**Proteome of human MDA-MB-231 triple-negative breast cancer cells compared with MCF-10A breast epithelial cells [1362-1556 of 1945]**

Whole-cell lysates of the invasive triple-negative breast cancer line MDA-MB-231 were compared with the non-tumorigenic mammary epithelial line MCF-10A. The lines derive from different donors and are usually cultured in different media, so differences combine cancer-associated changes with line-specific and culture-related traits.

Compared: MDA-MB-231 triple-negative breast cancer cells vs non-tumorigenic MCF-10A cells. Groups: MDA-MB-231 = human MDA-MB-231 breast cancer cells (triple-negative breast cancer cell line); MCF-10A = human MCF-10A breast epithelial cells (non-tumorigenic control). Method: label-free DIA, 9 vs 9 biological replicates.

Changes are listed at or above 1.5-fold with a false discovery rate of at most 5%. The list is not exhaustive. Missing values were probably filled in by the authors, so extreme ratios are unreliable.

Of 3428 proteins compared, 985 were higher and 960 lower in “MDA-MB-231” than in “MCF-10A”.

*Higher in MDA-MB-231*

| gene | fold change | same direction in |
| --- | --- | --- |
| MVB12A | 2x | 9/9 |
| PTPN14 | 2x | 9/9 |
| HNRNPH2 | 2x | 9/9 |
| OGT | 2x | 9/9 |
| PGM1 | 2x | 9/9 |
| TOM1 | 2x | 8/9 |
| RB1 | 2x | 9/9 |
| ATXN2 | 2x | 9/9 |
| PURB | 2x | 9/9 |
| ZC3H14 | 2x | 9/9 |
| STBD1 | 2x | 9/9 |
| ANXA11 | 2x | 9/9 |
| FEN1 | 2x | 9/9 |
| HEBP1 | 2x | 9/9 |
| TARS1 | 2x | 9/9 |
| B2M | 2x | 9/9 |
| VCL | 2x | 9/9 |
| PXN | 2x | 9/9 |
| HPRT1 | 2x | 9/9 |
| MORF4L2 | 2x | 9/9 |
| ALG2 | 2x | 9/9 |
| KPNA6 | 2x | 9/9 |
| FXR2 | 2x | 9/9 |
| ITGA3 | 2x | 9/9 |
| THOC2 | 2x | 9/9 |
| USP14 | 2x | 9/9 |
| NUDT4B/NUDT4 | 2x | 9/9 |
| SPECC1 | 2x | 8/9 |
| FAM3C | 2x | 9/9 |
| NUP153 | 2x | 9/9 |
| MAVS | 2x | 9/9 |
| WIZ | 2x | 9/9 |
| COPE | 1.9x | 9/9 |
| PPWD1 | 1.9x | 9/9 |
| PDAP1 | 1.9x | 9/9 |
| HSP90AB4P | 1.9x | 8/9 |
| P3H1 | 1.9x | 9/9 |
| CEP170 | 1.9x | 9/9 |
| TXN | 1.9x | 9/9 |
| CAPN2 | 1.9x | 9/9 |
| CD47 | 1.9x | 9/9 |
| PDCD6IP | 1.9x | 9/9 |
| GNL3L | 1.9x | 8/9 |
| CDKN2AIP | 1.9x | 9/9 |
| ABCF1 | 1.9x | 9/9 |
| NUDCD1 | 1.9x | 9/9 |
| LIG3 | 1.9x | 9/9 |
| ARFGAP1 | 1.9x | 9/9 |
| MALT1 | 1.9x | 7/9 |
| SEC22B | 1.9x | 9/9 |
| PGLS | 1.9x | 9/9 |
| TRMT112 | 1.9x | 9/9 |
| PDXDC1 | 1.9x | 9/9 |
| UBAP2 | 1.9x | 9/9 |
| PRAF2 | 1.9x | 9/9 |
| UBE4A | 1.9x | 9/9 |
| UBA6 | 1.9x | 9/9 |
| RHOG | 1.9x | 9/9 |
| BCL2L1 | 1.9x | 9/9 |
| SLC7A1 | 1.9x | 9/9 |
| PCMT1 | 1.9x | 9/9 |
| COPB1 | 1.9x | 9/9 |
| DPP9 | 1.9x | 9/9 |
| EXOSC9 | 1.9x | 9/9 |
| EPS8L2 | 1.9x | 9/9 |
| UFD1 | 1.9x | 9/9 |
| CDC37 | 1.9x | 9/9 |
| TUBB | 1.9x | 9/9 |
| MAP2K3 | 1.9x | 9/9 |
| JPT1 | 1.9x | 9/9 |
| MINDY3 | 1.9x | 9/9 |
| SENP3 | 1.8x | 9/9 |
| NCOA5 | 1.8x | 9/9 |
| STX7 | 1.8x | 9/9 |
| IKBIP | 1.8x | 9/9 |
| SCFD1 | 1.8x | 9/9 |
| ACAP2 | 1.8x | 9/9 |
| CBX3 | 1.8x | 9/9 |
| PDLIM7 | 1.8x | 9/9 |
| TRIP11 | 1.8x | 9/9 |
| IPO8 | 1.8x | 9/9 |
| EXOSC8 | 1.8x | 9/9 |
| LANCL2 | 1.8x | 9/9 |
| SNTB2 | 1.8x | 9/9 |
| RCN3 | 1.8x | 9/9 |
| TMEM245 | 1.8x | 9/9 |
| CSTF2 | 1.8x | 9/9 |
| PPP4R1 | 1.8x | 9/9 |
| EXOSC10 | 1.8x | 9/9 |
| UBE2V1 | 1.8x | 9/9 |
| LGALS3BP | 1.8x | 9/9 |
| FMR1 | 1.8x | 9/9 |
| CDK2 | 1.8x | 9/9 |
| CCDC50 | 1.8x | 9/9 |
| PPP4R2 | 1.8x | 9/9 |
| LPP | 1.8x | 9/9 |
| ATOX1 | 1.8x | 9/9 |

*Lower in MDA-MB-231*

| gene name | fold change | same direction in |
| --- | --- | --- |
| RABGGTA | 1.9x | 9/9 |
| ECHDC1 | 1.9x | 9/9 |
| FGF2 | 1.9x | 8/9 |
| LRPPRC | 1.9x | 9/9 |
| ST13 | 1.9x | 9/9 |
| PRKDC | 1.9x | 9/9 |
| LARP1 | 1.9x | 9/9 |
| CAMSAP2 | 1.9x | 9/9 |
| NHP2 | 1.9x | 9/9 |
| HMGB3 | 1.9x | 9/9 |
| NAT10 | 1.9x | 9/9 |
| GNL2 | 1.9x | 9/9 |
| DNAJB11 | 1.9x | 9/9 |
| FKBP9 | 1.9x | 9/9 |
| COPS5 | 1.9x | 9/9 |
| TLN2 | 1.9x | 9/9 |
| NPC2 | 1.9x | 9/9 |
| STOML2 | 1.9x | 9/9 |
| WDR55 | 1.9x | 9/9 |
| HBS1L | 1.9x | 9/9 |
| BABAM2 | 1.9x | 9/9 |
| CHMP4A | 1.9x | 9/9 |
| RER1 | 1.9x | 9/9 |
| TIMM50 | 1.9x | 9/9 |
| SUN1 | 1.9x | 9/9 |
| TOMM20 | 1.9x | 9/9 |
| PALM | 1.9x | 9/9 |
| DDX21 | 1.9x | 9/9 |
| MRM3 | 1.9x | 9/9 |
| EML2 | 1.9x | 9/9 |
| ERGIC3 | 1.9x | 9/9 |
| CLPX | 1.9x | 9/9 |
| NADK2 | 1.9x | 9/9 |
| FAM98B | 1.9x | 9/9 |
| PPP1R7 | 1.9x | 9/9 |
| UAP1 | 1.9x | 9/9 |
| GAR1 | 1.9x | 9/9 |
| DLAT | 1.9x | 9/9 |
| CUEDC2 | 1.9x | 7/9 |
| GPD2 | 1.9x | 9/9 |
| TXNDC12 | 1.8x | 9/9 |
| PLEC | 1.8x | 9/9 |
| TRMT6 | 1.8x | 9/9 |
| ISOC1 | 1.8x | 7/9 |
| PYCR2 | 1.8x | 9/9 |
| MRPL3 | 1.8x | 9/9 |
| DDOST | 1.8x | 9/9 |
| SPCS2 | 1.8x | 9/9 |
| ERP44 | 1.8x | 9/9 |
| TMED10 | 1.8x | 9/9 |
| COL15A1 | 1.8x | 9/9 |
| SECTM1 | 1.8x | 8/9 |
| RBBP5 | 1.8x | 8/9 |
| HK1 | 1.8x | 9/9 |
| LRBA | 1.8x | 9/9 |
| PHF3 | 1.8x | 9/9 |
| H2AC4/H2AC25 | 1.8x | 9/9 |
| COX4I1 | 1.8x | 9/9 |
| GNS | 1.8x | 9/9 |
| CANX | 1.8x | 9/9 |
| EMC7 | 1.8x | 9/9 |
| COL4A1 | 1.8x | 9/9 |
| ACAT1 | 1.8x | 9/9 |
| PDLIM4 | 1.8x | 9/9 |
| RRP8 | 1.8x | 9/9 |
| RPL35A | 1.8x | 9/9 |
| RCC2 | 1.8x | 9/9 |
| SBSPON | 1.8x | 8/9 |
| ARL8B | 1.8x | 9/9 |
| SEPTIN8 | 1.8x | 9/9 |
| LRP1 | 1.8x | 8/9 |
| NENF | 1.8x | 9/9 |
| S100A10 | 1.8x | 9/9 |
| TIMM13 | 1.8x | 9/9 |
| HSP90B1 | 1.8x | 9/9 |
| QDPR | 1.8x | 9/9 |
| TCERG1 | 1.8x | 9/9 |
| MRPS35 | 1.8x | 9/9 |
| SLC25A3 | 1.8x | 9/9 |
| TMSB10 | 1.8x | 9/9 |
| SF3B3 | 1.8x | 9/9 |
| RFX5 | 1.8x | 8/9 |
| LAMB1 | 1.8x | 8/9 |
| PDHA1 | 1.8x | 9/9 |
| PURA | 1.8x | 9/9 |
| UBA2 | 1.8x | 9/9 |
| AGK | 1.8x | 9/9 |
| NOP2 | 1.8x | 9/9 |
| HARS2 | 1.8x | 9/9 |
| HSD17B4 | 1.8x | 9/9 |
| PUM3 | 1.8x | 9/9 |
| CIAPIN1 | 1.8x | 9/9 |
| SELENBP1 | 1.8x | 7/9 |
| SLIRP | 1.8x | 9/9 |
| RUVBL2 | 1.8x | 9/9 |
| EFEMP1 | 1.8x | 8/9 |
| RPRD2 | 1.8x | 9/9 |
| AARS1 | 1.8x | 9/9 |